## Kif27, Kinesin-like protein KIF27 in Rattus norvegicus

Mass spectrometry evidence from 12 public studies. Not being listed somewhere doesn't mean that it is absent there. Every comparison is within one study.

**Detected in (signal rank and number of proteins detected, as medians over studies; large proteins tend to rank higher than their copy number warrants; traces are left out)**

* INS-1 cells  rank 1000 of 5000 (1 study)
* right ventricle  rank 590 of 1000 (1 study)
* spermatocytes  rank 1300 of 4300 (1 study)
* spermatids  rank 1300 of 4200 (1 study)
* testis  rank 1300 of 2900 (3 studies, 1300 to 3700)
* liver  rank 2100 of 4100 (1 study)
* kidney  rank 2700 of 5400 (2 studies, 2000 to 3400)
* INS-1E cells  rank 5100 of 10000 (1 study)

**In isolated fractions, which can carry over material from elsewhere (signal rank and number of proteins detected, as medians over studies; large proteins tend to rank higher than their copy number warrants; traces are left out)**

* spermatids, manchette  rank 22 of 1700 (1 study)
* NR8383 macrophages, culture medium  rank 100 of 540 (1 study)
* NR8383 cells, culture medium  rank 140 of 780 (1 study)

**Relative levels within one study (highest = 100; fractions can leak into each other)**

* brain 100, testis 54, kidney 16, liver 15
* fractions of INS-1E cells: nucleus 100, cytoplasm 69, whole 44, membranes 41

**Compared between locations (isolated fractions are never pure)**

* nucleus vs total lysate, in Rattus norvegicus INS-1E cells: 2× higher (n=3)
* liver vs brain, in Rattus norvegicus: 7.1× lower (n=8, technical repeats)